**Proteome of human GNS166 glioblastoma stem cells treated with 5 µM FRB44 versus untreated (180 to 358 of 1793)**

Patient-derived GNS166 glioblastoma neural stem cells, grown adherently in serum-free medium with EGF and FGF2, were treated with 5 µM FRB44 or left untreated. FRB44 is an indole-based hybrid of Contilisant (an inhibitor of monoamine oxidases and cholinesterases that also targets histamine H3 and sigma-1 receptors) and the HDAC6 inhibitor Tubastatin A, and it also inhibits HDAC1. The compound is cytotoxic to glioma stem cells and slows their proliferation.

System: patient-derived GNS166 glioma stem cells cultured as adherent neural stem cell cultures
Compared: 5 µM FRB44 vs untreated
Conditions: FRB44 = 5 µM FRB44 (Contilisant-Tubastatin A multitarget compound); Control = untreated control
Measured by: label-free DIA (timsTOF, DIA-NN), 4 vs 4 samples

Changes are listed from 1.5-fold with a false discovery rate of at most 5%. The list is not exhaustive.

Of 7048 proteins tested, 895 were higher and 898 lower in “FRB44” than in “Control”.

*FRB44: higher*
Gelsolin (GSN) [P06396]: 2.9x, 4/4 agree; G1/S-specific cyclin-E1 (CCNE1) [P24864]: 2.9x, 4/4 agree; Synapsin-1 (SYN1) [P17600]: 2.9x, 4/4 agree; Protein DPCD (DPCD) [Q9BVM2]: 2.9x, 4/4 agree; PDZ and LIM domain protein 3 (PDLIM3) [Q53GG5]: 2.9x, 4/4 agree; Endophilin-A1 (SH3GL2) [Q99962]: 2.9x, 4/4 agree; Prolyl 3-hydroxylase 2 (P3H2) [Q8IVL5]: 2.9x, 4/4 agree; CD99 antigen (CD99) [P14209]: 2.9x, 4/4 agree; 4-aminobutyrate aminotransferase, mitochondrial (ABAT) [P80404]: 2.9x, 4/4 agree; 17S U2 SnRNP complex component HTATSF1 (HTATSF1) [O43719]: 2.9x, 4/4 agree; ORM1-like protein 2 (ORMDL2) [Q53FV1]: 2.9x, 4/4 agree; Transmembrane protein 205 (TMEM205) [Q6UW68]: 2.8x, 4/4 agree; RING1 and YY1-binding protein (RYBP) [Q8N488]: 2.8x, 4/4 agree; Non-histone chromosomal protein HMG-14 (HMGN1) [P05114]: 2.8x, 4/4 agree; Guanylate-binding protein 5 (GBP5) [Q96PP8]: 2.8x, 4/4 agree; Sulfiredoxin-1 (SRXN1) [Q9BYN0]: 2.8x, 4/4 agree; Ectonucleoside triphosphate diphosphohydrolase 2 (ENTPD2) [Q9Y5L3]: 2.8x, 4/4 agree; EF-hand domain-containing protein D1 (EFHD1) [Q9BUP0]: 2.8x, 4/4 agree; Inositol 1,4,5-trisphosphate-gated calcium channel ITPR1 (ITPR1) [Q14643]: 2.8x, 4/4 agree; Carboxyl-terminal PDZ ligand of neuronal nitric oxide synthase protein (NOS1AP) [O75052]: 2.8x, 4/4 agree; Sodium-coupled neutral amino acid symporter 2 (SLC38A2) [Q96QD8]: 2.8x, 4/4 agree; Cilia- and flagella-associated protein 410 (CFAP410) [O43822]: 2.7x, 4/4 agree; Zinc finger protein 770 (ZNF770) [Q6IQ21]: 2.7x, 4/4 agree; Adipocyte plasma membrane-associated protein (APMAP) [Q9HDC9]: 2.7x, 4/4 agree.
Synaptic vesicle membrane protein VAT-1 homolog-like (VAT1L) [Q9HCJ6]: 2.7x, 4/4 agree; Tetraspanin-13 (TSPAN13) [O95857]: 2.7x, 4/4 agree; Zinc finger protein 608 (ZNF608) [Q9ULD9]: 2.7x, 4/4 agree; MHC class I polypeptide-related sequence A (MICA) [Q29983]: 2.7x, 4/4 agree; Visinin-like protein 1 (VSNL1) [P62760]: 2.7x, 4/4 agree; Endosomal/lysosomal proton channel TMEM175 (TMEM175) [Q9BSA9]: 2.7x, 4/4 agree; Retinoic acid-induced protein 3 (GPRC5A) [Q8NFJ5]: 2.6x, 4/4 agree; RNA binding motif protein, X-linked-like-1 (RBMXL1) [Q96E39]: 2.6x, 4/4 agree; Baculoviral IAP repeat-containing protein 5 (BIRC5) [O15392]: 2.6x, 3/3 agree; Ubiquitin-like protein 5 (UBL5) [Q9BZL1]: 2.6x, 4/4 agree; Tropomyosin alpha-3 chain (TPM3) [P06753]: 2.6x, 4/4 agree; Mitochondrial import inner membrane translocase subunit Tim21 (TIMM21) [Q9BVV7]: 2.6x, 4/4 agree; Synaptotagmin-like protein 2 (SYTL2) [Q9HCH5]: 2.6x, 4/4 agree; Actin filament-associated protein 1-like 2 (AFAP1L2) [Q8N4X5]: 2.6x, 4/4 agree; Myosin regulatory light chain 12A (MYL12A) [P19105]: 2.6x, 4/4 agree; 14-3-3 protein gamma (YWHAG) [P61981]: 2.6x, 4/4 agree; DNA-directed RNA polymerases I, II, and III subunit RPABC3 (POLR2H) [P52434]: 2.6x, 4/4 agree; Cytochrome b5 (CYB5A) [P00167]: 2.6x, 4/4 agree; Vesicle transport protein SFT2B (SFT2D2) [O95562]: 2.6x, 4/4 agree; Proteasome maturation protein (POMP) [Q9Y244]: 2.5x, 4/4 agree; Ribosomal protein eS27-like (RPS27L) [Q71UM5]: 2.5x, 4/4 agree; Ras-related protein Rab-5A (RAB5A) [P20339]: 2.5x, 4/4 agree; Occludin (OCLN) [Q16625]: 2.5x, 4/4 agree; V-type proton ATPase subunit G 1 (ATP6V1G1) [O75348]: 2.5x, 4/4 agree.
Zinc finger CCHC domain-containing protein 17 (ZCCHC17) [Q9NP64]: 2.5x, 4/4 agree; Serine/threonine-protein phosphatase PP1-gamma catalytic subunit (PPP1CC) [P36873]: 2.5x, 4/4 agree; Ras-related protein Rap-1A (RAP1A) [P62834]: 2.5x, 4/4 agree; Epiplakin (EPPK1) [P58107]: 2.5x, 4/4 agree; Syndecan-4 (SDC4) [P31431]: 2.5x, 4/4 agree; G1/S-specific cyclin-D3 (CCND3) [P30281]: 2.5x, 4/4 agree; Endothelial protein C receptor (PROCR) [Q9UNN8]: 2.5x, 4/4 agree; Uncharacterized protein FAM241A (FAM241A) [Q8N8J7]: 2.5x, 4/4 agree; Transmembrane protein 102 (TMEM102) [Q8N9M5]: 2.5x, 4/4 agree; Glutamate--cysteine ligase catalytic subunit (GCLC) [P48506]: 2.5x, 4/4 agree; Transmembrane protein 50B (TMEM50B) [P56557]: 2.5x, 4/4 agree; Adenosylhomocysteinase 3 (AHCYL2) [Q96HN2]: 2.5x, 4/4 agree; C-Jun-amino-terminal kinase-interacting protein 3 (MAPK8IP3) [Q9UPT6]: 2.4x, 4/4 agree; Chloride intracellular channel protein 4 (CLIC4) [Q9Y696]: 2.4x, 4/4 agree; G-protein coupled receptor-associated protein LMBRD2 (LMBRD2) [Q68DH5]: 2.4x, 4/4 agree; Dihydropyrimidinase-related protein 5 (DPYSL5) [Q9BPU6]: 2.4x, 4/4 agree; Heme-binding protein 1 (HEBP1) [Q9NRV9]: 2.4x, 4/4 agree; Plastin-2 (LCP1) [P13796]: 2.4x, 4/4 agree; Transmembrane protein 41B (TMEM41B) [Q5BJD5]: 2.4x, 4/4 agree; Cystathionine gamma-lyase (CTH) [P32929]: 2.4x, 4/4 agree; Lethal(3)malignant brain tumor-like protein 3 (L3MBTL3) [Q96JM7]: 2.4x, 4/4 agree; Amine oxidase [flavin-containing] A (MAOA) [P21397]: 2.4x, 4/4 agree; Peptidyl-prolyl cis-trans isomerase FKBP5 (FKBP5) [Q13451]: 2.4x, 4/4 agree; Protein Hook homolog 1 (HOOK1) [Q9UJC3]: 2.4x, 4/4 agree.
MARCKS-related protein (MARCKSL1) [P49006]: 2.3x, 4/4 agree; Heparanase (HPSE) [Q9Y251]: 2.3x, 4/4 agree; Huntingtin-interacting protein 1-related protein (HIP1R) [O75146]: 2.3x, 4/4 agree; Sphingosine-1-phosphate phosphatase 1 (SGPP1) [Q9BX95]: 2.3x, 4/4 agree; Cation-dependent mannose-6-phosphate receptor (M6PR) [P20645]: 2.3x, 4/4 agree; Transmembrane protein 179B (TMEM179B) [Q7Z7N9]: 2.3x, 4/4 agree; DNA-directed RNA polymerase III subunit RPC7 (POLR3G) [O15318]: 2.3x, 4/4 agree; GrpE protein homolog 2, mitochondrial (GRPEL2) [Q8TAA5]: 2.3x, 4/4 agree; Ras-related protein Rap-2b (RAP2B) [P61225]: 2.3x, 4/4 agree; Arginine and glutamate-rich protein 1 (ARGLU1) [Q9NWB6]: 2.3x, 4/4 agree; Grancalcin (GCA) [P28676]: 2.3x, 4/4 agree; AP-2 complex subunit sigma (AP2S1) [P53680]: 2.3x, 4/4 agree; Alpha-crystallin B chain (CRYAB) [P02511]: 2.3x, 4/4 agree; Prolow-density lipoprotein receptor-related protein 1 (LRP1) [Q07954]: 2.3x, 4/4 agree; Microtubule-associated protein RP/EB family member 3 (MAPRE3) [Q9UPY8]: 2.3x, 4/4 agree; DnaJ homolog subfamily C member 1 (DNAJC1) [Q96KC8]: 2.3x, 4/4 agree; CCN family member 2 (CCN2) [P29279]: 2.3x, 4/4 agree.

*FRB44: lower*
Condensin-2 complex subunit H2 (NCAPH2) [Q6IBW4]: 3.1x, 4/4 agree; Sperm-associated antigen 5 (SPAG5) [Q96R06]: 3.1x, 4/4 agree; Alpha-methylacyl-CoA racemase (AMACR) [Q9UHK6]: 3.1x, 4/4 agree; Cullin-7 (CUL7) [Q14999]: 3.1x, 4/4 agree; Carbohydrate sulfotransferase 3 (CHST3) [Q7LGC8]: 3x, 2/2 agree; Thyroid receptor-interacting protein 6 (TRIP6) [Q15654]: 3x, 4/4 agree; Atrophin-1 (ATN1) [P54259]: 3x, 4/4 agree; Ribonucleoprotein PTB-binding 1 (RAVER1) [Q8IY67]: 3x, 4/4 agree; Kinetochore protein Nuf2 (NUF2) [Q9BZD4]: 3x, 2/2 agree; RNA-binding protein 3 (RBM3) [P98179]: 3x, 4/4 agree; Outer kinetochore KNL1 complex subunit ZWINT (ZWINT) [O95229]: 3x, 2/2 agree; Centromere protein O (CENPO) [Q9BU64]: 2.9x, 4/4 agree; E3 ubiquitin-protein ligase TRIM22 (TRIM22) [Q8IYM9]: 2.9x, 4/4 agree; Tetraspanin-9 (TSPAN9) [O75954]: 2.9x, 4/4 agree; Receptor-type tyrosine-protein phosphatase gamma (PTPRG) [P23470]: 2.8x, 4/4 agree; Centromere protein N (CENPN) [Q96H22]: 2.8x, 4/4 agree; Bromodomain-containing protein 1 (BRD1) [O95696]: 2.8x, 3/3 agree; Centromere protein L (CENPL) [Q8N0S6]: 2.8x, 2/2 agree; Collagen alpha-1(XVIII) chain (COL18A1) [P39060]: 2.8x, 4/4 agree; Peroxisome assembly protein 26 (PEX26) [Q7Z412]: 2.8x, 4/4 agree; Regulator of G-protein signaling 12 (RGS12) [O14924]: 2.8x, 4/4 agree; Folylpolyglutamate synthase, mitochondrial (FPGS) [Q05932]: 2.8x, 4/4 agree; Protein CIP2A (CIP2A) [Q8TCG1]: 2.8x, 4/4 agree; Bromodomain-containing protein 7 (BRD7) [Q9NPI1]: 2.7x, 4/4 agree; Krueppel-like factor 5 (KLF5) [Q13887]: 2.7x, 4/4 agree; G2/mitotic-specific cyclin-B1 (CCNB1) [P14635]: 2.7x, 4/4 agree; Golgi SNAP receptor complex member 1 (GOSR1) [O95249]: 2.7x, 4/4 agree.
Claspin (CLSPN) [Q9HAW4]: 2.7x, 4/4 agree; Zinc finger protein 574 (ZNF574) [Q6ZN55]: 2.7x, 4/4 agree; Zinc finger protein 629 (ZNF629) [Q9UEG4]: 2.7x, 3/3 agree; Zinc finger protein 672 (ZNF672) [Q499Z4]: 2.7x, 2/2 agree; Follistatin-related protein 1 (FSTL1) [Q12841]: 2.7x, 4/4 agree; Serine/threonine-protein phosphatase 6 regulatory ankyrin repeat subunit C (ANKRD52) [Q8NB46]: 2.7x, 4/4 agree; Protocadherin gamma-C3 (PCDHGC3) [Q9UN70]: 2.7x, 4/4 agree; General transcription factor II-I (GTF2I) [P78347]: 2.7x, 4/4 agree; DNA-binding protein REPIN1 (REPIN1) [Q9BWE0]: 2.7x, 4/4 agree; Myc-associated zinc finger protein (MAZ) [P56270]: 2.7x, 4/4 agree; Protein lin-54 homolog (LIN54) [Q6MZP7]: 2.7x, 4/4 agree; Transcription initiation protein SPT3 homolog (SUPT3H) [O75486]: 2.6x, 4/4 agree; YEATS domain-containing protein 2 (YEATS2) [Q9ULM3]: 2.6x, 4/4 agree; Proline-rich AKT1 substrate 1 (AKT1S1) [Q96B36]: 2.6x, 4/4 agree; Protein O-mannosyl-transferase 1 (POMT1) [Q9Y6A1]: 2.6x, 4/4 agree; Cytoskeleton-associated protein 2-like (CKAP2L) [Q8IYA6]: 2.6x, 4/4 agree; E3 SUMO-protein ligase ZBED1 (ZBED1) [O96006]: 2.6x, 4/4 agree; MICAL-like protein 1 (MICALL1) [Q8N3F8]: 2.6x, 4/4 agree; Zinc finger protein 24 (ZNF24) [P17028]: 2.6x, 4/4 agree; Mothers against decapentaplegic homolog 1 (SMAD1) [Q15797]: 2.6x, 4/4 agree; Ras GTPase-activating protein 4 (RASA4) [O43374]: 2.6x, 4/4 agree; Centrosomal protein 20 (CEP20) [Q96NB1]: 2.6x, 4/4 agree; Transcriptional repressor p66-beta (GATAD2B) [Q8WXI9]: 2.6x, 4/4 agree; Protein diaphanous homolog 3 (DIAPH3) [Q9NSV4]: 2.6x, 4/4 agree; Beta-1,4 N-acetylgalactosaminyltransferase 1 (B4GALNT1) [Q00973]: 2.6x, 4/4 agree; Bax inhibitor 1 (TMBIM6) [P55061]: 2.5x, 4/4 agree; Flap endonuclease GEN homolog 1 (GEN1) [Q17RS7]: 2.5x, 2/2 agree.
ATP-dependent DNA helicase Q5 (RECQL5) [O94762]: 2.5x, 3/3 agree; Centromere protein F (CENPF) [P49454]: 2.5x, 4/4 agree; RNA/RNP complex-1-interacting phosphatase (DUSP11) [O75319]: 2.5x, 3/3 agree; ZZ-type zinc finger-containing protein 3 (ZZZ3) [Q8IYH5]: 2.5x, 2/2 agree; Probable ATP-dependent RNA helicase DDX59 (DDX59) [Q5T1V6]: 2.5x, 4/4 agree; Receptor expression-enhancing protein 3 (REEP3) [Q6NUK4]: 2.5x, 4/4 agree; Fanconi anemia group D2 protein (FANCD2) [Q9BXW9]: 2.5x, 4/4 agree; Fos-related antigen 1 (FOSL1) [P15407]: 2.5x, 3/3 agree; Death domain-containing protein CRADD (CRADD) [P78560]: 2.5x, 4/4 agree; Nuclear factor related to kappa-B-binding protein (NFRKB) [Q6P4R8]: 2.5x, 4/4 agree; CD70 antigen (CD70) [P32970]: 2.5x, 4/4 agree; Histone H3-like centromeric protein A (CENPA) [P49450]: 2.4x, 4/4 agree; Proliferation marker protein Ki-67 (MKI67) [P46013]: 2.4x, 4/4 agree; Acireductone dioxygenase (ADI1) [Q9BV57]: 2.4x, 4/4 agree; Growth arrest-specific protein 6 (GAS6) [Q14393]: 2.4x, 4/4 agree; DNA-directed RNA polymerase III subunit RPC4 (POLR3D) [P05423]: 2.4x, 4/4 agree; Distal membrane-arm assembly complex protein 2 (DMAC2) [Q9NW81]: 2.4x, 4/4 agree; E1A-binding protein p400 (EP400) [Q96L91]: 2.4x, 4/4 agree; Tenascin (TNC) [P24821]: 2.4x, 4/4 agree; Poly [ADP-ribose] polymerase 2 (PARP2) [Q9UGN5]: 2.4x, 4/4 agree; Zinc finger protein 787 (ZNF787) [Q6DD87]: 2.4x, 4/4 agree; Ribosome quality control complex subunit TCF25 (TCF25) [Q9BQ70]: 2.4x, 4/4 agree; Cystine/glutamate transporter (SLC7A11) [Q9UPY5]: 2.4x, 4/4 agree; Pleckstrin homology domain-containing family G member 1 (PLEKHG1) [Q9ULL1]: 2.4x, 4/4 agree; Protein FAM83D (FAM83D) [Q9H4H8]: 2.4x, 4/4 agree; Paired amphipathic helix protein Sin3b (SIN3B) [O75182]: 2.4x, 4/4 agree; Zinc finger MIZ domain-containing protein 2 (ZMIZ2) [Q8NF64]: 2.4x, 4/4 agree.
Nucleoporin NUP42 (NUP42) [O15504]: 2.4x, 4/4 agree; Protein mono-ADP-ribosyltransferase PARP10 (PARP10) [Q53GL7]: 2.4x, 4/4 agree; Zinc finger and BTB domain-containing protein 7A (ZBTB7A) [O95365]: 2.4x, 3/3 agree; SH2B adapter protein 1 (SH2B1) [Q9NRF2]: 2.4x, 4/4 agree; PH domain leucine-rich repeat-containing protein phosphatase 2 (PHLPP2) [Q6ZVD8]: 2.4x, 4/4 agree; Zinc transporter 6 (SLC30A6) [Q6NXT4]: 2.4x, 4/4 agree; Dynactin subunit 6 (DCTN6) [O00399]: 2.4x, 4/4 agree; Metal cation symporter ZIP8 (SLC39A8) [Q9C0K1]: 2.4x, 4/4 agree; Pericentrin (PCNT) [O95613]: 2.4x, 4/4 agree.